**TLR7 agonist versus untreated mouse bone marrow-derived macrophages: lipid species**

Mouse bone marrow-derived macrophages were stimulated for 48 h with a TLR7 agonist or given only a media change. TLR7 senses single-stranded RNA in endosomes and signals through MyD88.

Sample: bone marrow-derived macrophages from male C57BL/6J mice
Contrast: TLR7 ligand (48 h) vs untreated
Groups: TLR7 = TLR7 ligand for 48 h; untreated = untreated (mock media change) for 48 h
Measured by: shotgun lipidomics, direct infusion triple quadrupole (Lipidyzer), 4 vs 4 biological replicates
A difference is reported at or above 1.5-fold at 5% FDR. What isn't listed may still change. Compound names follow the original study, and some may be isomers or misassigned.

Of 531 compounds compared, 368 were higher and 19 lower in “TLR7” than in “untreated”.

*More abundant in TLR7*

| metabolite | fold | same direction in |
| --- | --- | --- |
| TG 16:0_31:0 | 28× | 4/4 |
| TG 18:1_31:0 | 26× | 4/4 |
| TG 18:1_31:1 | 25× | 4/4 |
| TG 14:0_32:1 | 24× | 4/4 |
| TG 16:0_33:1 | 23× | 4/4 |
| TG 18:1_29:0 | 20× | 4/4 |
| PE 16:0/16:1 | 20× | 4/4 |
| TG 16:0_33:2 | 20× | 4/4 |
| TG 14:0_34:1 | 17× | 4/4 |
| TG 16:0_30:0 | 17× | 4/4 |
| TG 16:1_32:1 | 17× | 4/4 |
| TG 18:1_30:0 | 17× | 4/4 |
| TG 14:0_32:0 | 16× | 4/4 |
| PE O-16:0/16:1 | 16× | 4/4 |
| PE P-16:0/16:1 | 16× | 4/4 |
| TG 18:1_30:1 | 15× | 4/4 |
| TG 16:0_32:1 | 15× | 4/4 |
| TG 16:0_33:0 | 15× | 4/4 |
| TG 15:0_34:1 | 15× | 4/4 |
| TG 18:0_31:0 | 15× | 4/4 |
| TG 16:0_32:2 | 15× | 4/4 |
| TG 14:0_34:2 | 14× | 4/4 |
| TG 16:1_30:0 | 14× | 4/4 |
| TG 18:1_33:1 | 14× | 4/4 |
| TG 14:0_35:1 | 14× | 4/4 |
| TG 18:1_32:1 | 14× | 4/4 |
| DG 14:0_16:0 | 13× | 4/4 |
| TG 20:1_32:1 | 13× | 4/4 |
| TG 16:1_34:2 | 13× | 4/4 |
| TG 16:1_33:1 | 13× | 4/4 |
| TG 16:1_32:0 | 13× | 4/4 |
| TG 15:0_36:2 | 12× | 4/4 |
| TG 18:1_33:0 | 12× | 4/4 |
| TG 15:0_32:0 | 12× | 4/4 |
| TG 14:0_36:2 | 12× | 4/4 |
| TG 18:0_33:1 | 11× | 4/4 |
| TG 16:1_34:1 | 11× | 4/4 |
| TG 14:0_34:0 | 11× | 4/4 |
| TG 16:0_34:2 | 11× | 4/4 |
| PC 14:0/14:0 | 10× | 4/4 |
| TG 20:1_30:0 | 10× | 4/4 |
| DG 16:1_18:1 | 10× | 4/4 |
| TG 18:1_32:2 | 10× | 4/4 |
| TG 16:0_35:2 | 10× | 4/4 |
| TG 16:0_35:1 | 10× | 4/4 |
| TG 16:1_31:0 | 10× | 4/4 |
| TG 18:0_30:0 | 9.6× | 4/4 |
| TG 16:1_36:2 | 9.5× | 4/4 |
| TG 16:1_33:0 | 9.3× | 4/4 |
| DG 16:0_16:1 | 9.3× | 4/4 |
| PE 18:1/16:1 | 9.1× | 4/4 |
| PE O-18:0/16:1 | 9× | 4/4 |
| TG 16:1_35:2 | 8.9× | 4/4 |
| PE 14:0/18:1 | 8.7× | 4/4 |
| DG 14:0_18:1 | 8.7× | 4/4 |
| PE 18:0/16:1 | 8.6× | 4/4 |
| TG 14:0_36:1 | 8.5× | 4/4 |
| TG 16:1_35:1 | 8.4× | 4/4 |
| TG 15:0_34:0 | 8.3× | 4/4 |
| TG 16:0_32:0 | 8.2× | 4/4 |
| DG 16:1_18:0 | 8.1× | 4/4 |
| TG 16:0_35:0 | 8× | 4/4 |
| TG 18:1_34:2 | 7.9× | 4/4 |
| PE P-18:1/16:1 | 7.9× | 4/4 |
| DG 16:0_16:0 | 7.8× | 4/4 |
| TG 17:0_32:1 | 7.8× | 4/4 |
| TG 20:1_32:0 | 7.8× | 4/4 |
| TG 15:0_36:1 | 7.7× | 4/4 |
| PC 14:0/16:1 | 7.7× | 4/4 |
| PE P-18:0/16:1 | 7.7× | 4/4 |
| PE O-16:0/18:1 | 7.6× | 4/4 |
| TG 18:0_33:0 | 7.4× | 4/4 |
| TG 16:0_36:7 | 7.4× | 4/4 |
| PE 16:0/18:2 | 7.4× | 4/4 |
| TG 18:1_32:0 | 7.2× | 4/4 |
| TG 16:0_34:1 | 7.2× | 4/4 |
| PE P-14:0/18:1 | 7.2× | 4/4 |
| TG 18:0_32:1 | 7× | 4/4 |
| DG 16:0_18:1 | 7× | 4/4 |
| PE O-16:0/16:0 | 7× | 4/4 |
| PE P-16:0/18:2 | 6.9× | 4/4 |
| DG 18:1_18:1 | 6.7× | 4/4 |
| PE O-16:0/18:2 | 6.7× | 4/4 |
| PC 14:0/18:1 | 6.7× | 4/4 |
| DG 18:0_18:1 | 6.6× | 4/4 |
| TG 18:1_34:1 | 6.5× | 4/4 |
| TG 16:0_36:2 | 6.3× | 4/4 |
| PC 18:1/16:1 | 6.3× | 4/4 |
| TG 16:1_34:0 | 6.2× | 4/4 |
| TG 12:0_34:1 | 6.2× | 4/4 |
| TG 14:0_36:0 | 6.2× | 4/4 |
| TG 16:0_37:1 | 6.2× | 4/4 |
| TG 16:0_37:2 | 6.1× | 4/4 |
| TG 16:1_36:1 | 6× | 4/4 |
| PE 18:1/14:1 | 6× | 4/4 |
| PE P-16:1/18:1 | 6× | 4/4 |
| TG 20:1_34:1 | 6× | 4/4 |
| PC 16:0/16:1 | 6× | 4/4 |
| HexCer 18:1;O2/16:0 | 5.8× | 4/4 |
| TG 20:1_34:2 | 5.8× | 4/4 |
| PC 18:0/16:1 | 5.7× | 4/4 |
| PE 16:0/18:1 | 5.7× | 4/4 |
| TG 18:1_35:0 | 5.7× | 4/4 |
| TG 17:0_34:1 | 5.5× | 4/4 |
| PE P-16:0/18:1 | 5.5× | 4/4 |
| DG 18:1_20:1 | 5.5× | 4/4 |
| TG 18:1_35:1 | 5.5× | 4/4 |
| HexCer with a 26:1 acyl chain | 5.3× | 4/4 |
| HexCer with a 26:0 acyl chain | 5.3× | 4/4 |
| PE O-16:0/20:1 | 5.3× | 4/4 |
| PE 18:1/18:2 | 5.3× | 4/4 |
| TG 17:0_32:0 | 5.3× | 4/4 |
| TG 16:0_38:2 | 5.2× | 4/4 |
| TG 16:1_38:2 | 5.1× | 4/4 |
| PE P-18:1/18:2 | 5× | 4/4 |
| PE P-16:0/18:0 | 5× | 4/4 |
| PC 15:0/16:1 | 5× | 4/4 |
| TG 14:1_34:1 | 5× | 4/4 |
| TG 16:0_38:1 | 5× | 4/4 |
| TG 18:1_36:2 | 4.9× | 4/4 |
| TG 20:0_34:1 | 4.8× | 4/4 |
| PC 17:0/16:1 | 4.8× | 4/4 |
| PE 18:2/16:1 | 4.8× | 4/4 |
| TG 16:0_40:2 | 4.7× | 4/4 |
| TG 18:0_35:1 | 4.6× | 4/4 |
| TG 18:0_34:2 | 4.6× | 4/4 |
| TG 18:1_37:1 | 4.6× | 4/4 |
| TG 16:0_36:1 | 4.5× | 4/4 |
| TG 16:0_34:0 | 4.5× | 4/4 |
| DG 16:0_18:0 | 4.5× | 4/4 |
| Cer 18:1;O2/26:1 | 4.4× | 4/4 |
| TG 16:0_40:1 | 4.4× | 4/4 |
| PE 18:1/18:1 | 4.3× | 4/4 |
| PE 18:0/16:0 | 4.3× | 4/4 |
| TG 22:6_33:1 | 4.3× | 4/4 |
| TG 12:0_36:2 | 4.2× | 4/4 |
| TG 17:0_34:0 | 4.2× | 4/4 |
| TG 18:0_32:0 | 4.2× | 4/4 |
| TG 20:1_34:0 | 4.2× | 4/4 |
| TG 16:1_36:0 | 4.1× | 4/4 |
| DG 18:1_22:4 | 4× | 3/3 |
| TG 16:0_38:0 | 4× | 4/4 |
| HexCer with a 24:1 acyl chain | 4× | 4/4 |
| PE P-18:1/18:1 | 4× | 4/4 |
| PC 16:0/14:0 | 4× | 4/4 |
| TG 17:0_36:1 | 3.9× | 4/4 |
| TG 18:1_34:0 | 3.9× | 4/4 |
| TG 20:1_36:2 | 3.9× | 4/4 |
| PE 16:0/20:3 | 3.9× | 2/2 |
| PE P-18:0/18:2 | 3.9× | 4/4 |
| PE 16:0/20:1 | 3.8× | 4/4 |
| TG 18:1_37:2 | 3.8× | 4/4 |
| PE P-18:0/18:1 | 3.8× | 4/4 |
| PE 16:0/16:0 | 3.8× | 4/4 |
| PC 16:0/18:1 | 3.8× | 4/4 |
| PE O-18:0/18:1 | 3.8× | 4/4 |
| TG 18:1_40:1 | 3.8× | 4/4 |
| TG 18:0_34:1 | 3.8× | 4/4 |
| PC 16:0/20:1 | 3.8× | 4/4 |
| PE 16:0/20:4 | 3.8× | 4/4 |
| TG 17:0_36:2 | 3.8× | 4/4 |
| TG 18:1_40:2 | 3.7× | 4/4 |
| DG 18:1_20:2 | 3.7× | 4/4 |
| PE O-18:0/18:2 | 3.6× | 4/4 |
| HexCer with a 24:0 acyl chain | 3.6× | 4/4 |
| PC 20:0/18:1 | 3.5× | 4/4 |
| TG 18:1_36:1 | 3.5× | 4/4 |
| PE P-18:0/18:0 | 3.5× | 4/4 |
| TG 20:1_36:1 | 3.5× | 4/4 |
| TG 16:0_36:0 | 3.5× | 4/4 |
| PC 14:0/18:2 | 3.5× | 4/4 |
| LPE 16:0 | 3.4× | 4/4 |
| PE P-16:0/18:3 | 3.4× | 4/4 |
| TG 18:1_34:3 | 3.4× | 4/4 |
| PE 14:0/20:4 | 3.4× | 4/4 |
| TG 18:2_34:1 | 3.4× | 4/4 |
| PE 18:0/18:3 | 3.3× | 4/4 |
| PE O-16:0/20:2 | 3.3× | 4/4 |
| PE 18:0/18:2 | 3.3× | 4/4 |
| HexCer with a 22:1 acyl chain | 3.3× | 4/4 |
| PC 18:1/20:1 | 3.3× | 4/4 |
| TG 16:0_34:3 | 3.3× | 4/4 |
| TG 12:0_36:4 | 3.3× | 4/4 |
| TG 18:1_38:2 | 3.3× | 4/4 |
| LPE 16:1 | 3.2× | 4/4 |
| PC 18:0/14:0 | 3.2× | 4/4 |
| PE 18:1/20:1 | 3.2× | 4/4 |
| TG 18:2_32:0 | 3.1× | 4/4 |
| PE 16:0/14:0 | 3.1× | 4/4 |
| PE 17:0/18:1 | 3.1× | 4/4 |
| PE 18:0/14:0 | 3.1× | 4/4 |
| LPE 18:2 | 3.1× | 4/4 |
| PE P-16:0/20:1 | 3× | 4/4 |
| PE O-18:0/18:0 | 3× | 4/4 |
| PE 15:0/18:1 | 3× | 4/4 |
| TG 18:1_38:0 | 3× | 4/4 |
| PE 16:0/20:2 | 3× | 4/4 |
| TG 22:6_32:1 | 3× | 4/4 |
| TG 20:4_32:1 | 2.9× | 3/3 |
| TG 16:0_36:3 | 2.9× | 4/4 |
| PE 16:0/22:4 | 2.9× | 4/4 |
| TG 16:1_36:3 | 2.9× | 4/4 |
| PE P-18:1/18:0 | 2.8× | 4/4 |
| DG 16:0_20:4 | 2.8× | 3/3 |
| DG 18:1_18:2 | 2.8× | 4/4 |
| TG 12:0_36:1 | 2.7× | 4/4 |
| TG 17:0_30:0 | 2.7× | 4/4 |
| PC 15:0/18:1 | 2.7× | 4/4 |
| PE 18:0/18:1 | 2.7× | 4/4 |
| PC 18:0/18:1 | 2.7× | 4/4 |
| PC 18:2/16:1 | 2.7× | 4/4 |
| DG 16:0_18:2 | 2.7× | 4/4 |
| PE O-18:0/16:0 | 2.6× | 4/4 |
| Cer 18:0;O2/16:0 | 2.6× | 4/4 |
| PE O-18:0/20:1 | 2.6× | 4/4 |
| TG 18:0_34:0 | 2.6× | 4/4 |
| PE P-18:1/18:3 | 2.6× | 4/4 |
| LPE 18:1 | 2.6× | 4/4 |
| TG 18:0_36:2 | 2.5× | 4/4 |
| TG 22:5_36:4 | 2.5× | 4/4 |
| TG 18:1_36:0 | 2.5× | 4/4 |
| Cer 18:1;O2/16:0 | 2.5× | 4/4 |
| Cer 18:1;O2/24:0 | 2.5× | 4/4 |
| TG 16:0_36:4 | 2.5× | 4/4 |
| PC 17:0/18:1 | 2.4× | 4/4 |
| PC 16:0/18:3 | 2.4× | 4/4 |
| PE P-16:0/20:2 | 2.4× | 4/4 |
| PC 18:1/18:1 | 2.4× | 4/4 |
| TG 18:1_36:3 | 2.4× | 4/4 |
| CE 14:0 | 2.4× | 4/4 |
| DG 18:0_18:2 | 2.4× | 4/4 |
| PC 18:0/20:1 | 2.4× | 4/4 |
| PE P-18:0/18:3 | 2.4× | 4/4 |
| PE O-16:0/22:1 | 2.4× | 4/4 |
| HexCer with a 22:0 acyl chain | 2.3× | 4/4 |
| PE 18:1/20:3 | 2.3× | 2/2 |
| PE P-18:1/20:1 | 2.3× | 4/4 |
| TG 20:4_32:0 | 2.3× | 4/4 |
| PE 18:0/17:0 | 2.3× | 4/4 |
| PC 16:0/18:2 | 2.3× | 4/4 |
| PE 16:0/22:6 | 2.3× | 4/4 |
| TG 18:2_36:2 | 2.3× | 4/4 |
| TG 20:2_34:1 | 2.3× | 4/4 |
| PE 18:1/20:4 | 2.3× | 4/4 |
| SM 18:1;O2/14:0 | 2.2× | 4/4 |
| TG 20:0_36:2 | 2.2× | 4/4 |
| PE 18:2/18:2 | 2.2× | 4/4 |
| TG 20:2_32:0 | 2.2× | 4/4 |
| PE 17:0/20:4 | 2.2× | 4/4 |
| PE P-18:0/16:0 | 2.2× | 4/4 |
| TG 14:1_36:1 | 2.2× | 4/4 |
| Cer 18:0;O2/24:0 | 2.2× | 4/4 |
| HexCer 18:1;O2/18:0 | 2.2× | 4/4 |
| TG 16:0_37:3 | 2.1× | 4/4 |
| PE P-18:1/20:2 | 2.1× | 4/4 |
| TG 18:0_38:2 | 2.1× | 4/4 |
| TG 18:0_36:1 | 2.1× | 4/4 |
| PE P-16:0/16:0 | 2.1× | 4/4 |
| TG 18:1_36:4 | 2.1× | 4/4 |
| Cer 18:1;O2/22:1 | 2.1× | 4/4 |
| TG 18:0_36:0 | 2.1× | 4/4 |
| PE O-16:0/22:6 | 2.1× | 4/4 |
| PE O-16:0/20:3 | 2× | 2/2 |
| Cer 18:1;O2/24:1 | 2× | 4/4 |
| PE P-18:0/20:1 | 2× | 4/4 |
| TG 18:1_37:4 | 2× | 4/4 |
| PE 18:1/22:4 | 2× | 4/4 |
| TG 18:0_34:3 | 2× | 3/3 |
| TG 20:4_34:1 | 2× | 4/4 |
| PE 18:0/18:0 | 2× | 4/4 |
| TG 16:0_37:4 | 2× | 4/4 |
| HexCer 18:1;O2/20:0 | 2× | 4/4 |
| PE P-16:0/20:3 | 1.9× | 2/2 |
| TG 18:2_34:0 | 1.9× | 4/4 |
| LPC 16:1 | 1.9× | 4/4 |
| PE 18:0/20:1 | 1.9× | 4/4 |
| PE 18:1/22:6 | 1.9× | 4/4 |
| PC 16:0/18:0 | 1.9× | 4/4 |
| PE 18:0/15:0 | 1.9× | 4/4 |
| Cer 18:0;O2/22:0 | 1.9× | 4/4 |
| CE 15:0 | 1.9× | 4/4 |
| PE 18:1/20:2 | 1.9× | 4/4 |
| PC 18:0/18:0 | 1.9× | 4/4 |
| DG 18:1_20:4 | 1.9× | 3/3 |
| TG 16:0_40:7 | 1.8× | 4/4 |
| TG 22:5_32:1 | 1.8× | 4/4 |
| SM 18:1;O2/26:0 | 1.8× | 4/4 |
| TG 16:0_38:6 | 1.8× | 4/4 |
| TG 18:1_37:3 | 1.8× | 4/4 |
| CE 16:1 | 1.8× | 4/4 |
| Cer 18:1;O2/22:0 | 1.8× | 4/4 |
| TG 16:0_38:3 | 1.8× | 4/4 |
| SM 18:1;O2/16:0 | 1.8× | 4/4 |
| TG 18:2_36:1 | 1.7× | 4/4 |
| PE P-18:0/20:2 | 1.7× | 4/4 |
| DG 18:0_22:6 | 1.7× | 4/4 |
| TG 18:1_40:7 | 1.7× | 4/4 |
| PC 16:0/20:2 | 1.7× | 4/4 |
| PE P-16:0/22:6 | 1.7× | 4/4 |
| Cer 18:0;O2/24:1 | 1.7× | 4/4 |
| PE P-16:0/22:1 | 1.7× | 4/4 |
| TG 22:6_34:1 | 1.6× | 4/4 |
| TG 20:2_36:2 | 1.6× | 4/4 |
| CE 16:0 | 1.6× | 4/4 |
| Cer 18:1;O2/20:0 | 1.6× | 4/4 |
| TG 20:4_34:2 | 1.6× | 3/3 |
| TG 16:0_38:5 | 1.6× | 4/4 |
| PE O-18:0/20:2 | 1.6× | 4/4 |
| TG 18:1_38:6 | 1.6× | 4/4 |
| Cer 18:1;O2/18:0 | 1.6× | 4/4 |
| SM 18:1;O2/26:1 | 1.6× | 4/4 |
| CE 17:0 | 1.6× | 4/4 |
| TG 18:2_35:2 | 1.6× | 4/4 |
| PE O-16:0/20:4 | 1.6× | 4/4 |
| PE P-18:1/20:3 | 1.5× | 2/2 |
| PE 18:1/22:1 | 1.5× | 4/4 |
| LPE 17:0 | 1.5× | 4/4 |
| TG 22:4_32:0 | 1.5× | 2/2 |
| CE 18:2 | 1.5× | 4/4 |
| PE 18:0/22:4 | 1.5× | 4/4 |
| PE O-16:0/22:4 | 1.5× | 4/4 |

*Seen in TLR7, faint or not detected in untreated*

| metabolite | replicates detected |
| --- | --- |
| PC 16:0/14:1 | 4/4 |
| PC 18:1/14:1 | 4/4 |
| PC 14:0/20:1 | 4/4 |
| PE 17:0/16:1 | 4/4 |
| PC 20:0/16:1 | 4/4 |
| PC 16:0/12:0 | 4/4 |
| PC 18:0/14:1 | 4/4 |
| PE 16:0/17:0 | 4/4 |
| PE 17:0/22:5 | 4/4 |
| TG 14:0_33:1 | 4/4 |
| PE 18:0/14:1 | 4/4 |
| PE O-16:0/18:0 | 4/4 |
| PE 16:0/15:0 | 4/4 |
| PE 17:0/18:2 | 4/4 |
| PE 17:0/22:4 | 4/4 |
| PE 17:0/22:6 | 4/4 |
| PE P-16:0/14:1 | 4/4 |
| PE 18:2/14:1 | 4/4 |
| PE 14:0/18:2 | 4/4 |
| DG 14:0_16:1 | 4/4 |
| TG 14:0_31:0 | 4/4 |
| TG 14:0_33:0 | 4/4 |
| PE 16:0/14:1 | 4/4 |
| TG 16:0_29:0 | 4/4 |
| TG 14:0_30:0 | 4/4 |
| PE 16:0/18:3 | 4/4 |
| TG 15:0_32:1 | 4/4 |
| PE P-18:2/18:2 | 4/4 |
| PE P-18:0/14:1 | 4/4 |
| TG 18:1_28:0 | 4/4 |
| DG 16:1_16:1 | 4/4 |
| PE P-18:1/14:1 | 4/4 |
| DG 14:0_14:0 | 4/4 |
| PE 14:0/20:1 | 4/4 |
| TG 16:0_28:0 | 4/4 |
| TG 12:0_34:2 | 4/4 |
| TG 18:0_30:1 | 4/4 |
| TG 12:0_32:1 | 4/4 |
| TG 15:0_34:2 | 4/4 |
| TG 15:0_30:0 | 4/4 |
| TG 16:1_31:1 | 4/4 |
| PE 14:0/14:0 | 4/4 |
| TG 16:1_30:1 | 4/4 |
| TG 14:0_33:2 | 4/4 |
| TG 18:1_34:6 | 4/4 |
| TG 18:0_28:0 | 4/4 |
| TG 16:0_39:1 | 4/4 |

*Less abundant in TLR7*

| metabolite | fold | same direction in |
| --- | --- | --- |
| CE 22:5 | 3.8× | 4/4 |
| CE 20:3 | 3.2× | 4/4 |
| PC 18:0/20:4 | 2.8× | 4/4 |
| PC 18:0/20:3 | 2.2× | 4/4 |
| PC 18:1/20:3 | 2.1× | 4/4 |
| CE 20:2 | 2.1× | 4/4 |
| PC 18:2/20:4 | 2× | 3/3 |
| PC 18:1/20:4 | 2× | 4/4 |
| FA 22:5 | 1.9× | 4/4 |
| FA 22:4 | 1.9× | 4/4 |
| FA 22:6 | 1.8× | 4/4 |
| PC 18:0/22:4 | 1.8× | 3/3 |
| PC 18:0/22:5 | 1.7× | 4/4 |
| LPC 18:2 | 1.6× | 3/3 |
| PC 18:1/22:5 | 1.6× | 4/4 |
| TG 18:0_40:6 | 1.5× | 4/4 |
| TG 20:3_36:1 | 1.5× | 4/4 |

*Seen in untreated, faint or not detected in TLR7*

| name | replicates detected |
| --- | --- |
| PC 18:2/20:3 | 4/4 |
| LPC 20:4 | 4/4 |

Triacylglycerols with short saturated or monounsaturated chains rise about 13- to 28-fold, including odd-chain species. PE 16:0/16:1 and its ether forms also rise, and several PC species carrying 12:0 or 14:1 appear only after stimulation. Arachidonate- and dihomo-gamma-linolenate-containing PC, along with polyunsaturated cholesteryl esters and free fatty acids, fall about two- to fourfold.